**CCDC30 (Coiled-coil domain containing 30), Oryctolagus cuniculus**

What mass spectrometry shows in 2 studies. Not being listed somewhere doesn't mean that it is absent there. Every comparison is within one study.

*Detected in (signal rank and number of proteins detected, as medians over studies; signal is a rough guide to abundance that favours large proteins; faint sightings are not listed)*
  liver | no. 600 of 1100 (1 study)
  liver (Oryctolagus cuniculus with Rabbit haemorrhagic disease virus) | no. 670 of 1200 (1 study)
  heart left ventricle | no. 2300 of 4300 (1 study)